**fusA – Elongation factor 2, Methanococcus maripaludis**

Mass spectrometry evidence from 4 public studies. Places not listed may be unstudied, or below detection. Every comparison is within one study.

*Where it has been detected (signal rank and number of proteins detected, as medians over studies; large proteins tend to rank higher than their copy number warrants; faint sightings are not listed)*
- cultured cells: rank 12 of 710 (4 studies, 8 to 91)
- cultured cells (Methanococcus maripaludis with Desulfovibrio vulgaris): rank 310 of 3000 (1 study)

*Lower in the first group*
- HR2 coculture sample 1000 vs ancestral coculture, in syntrophic coculture of Methanococcus maripaludis and Desulfovibrio vulgaris: 1.9-fold (n=5)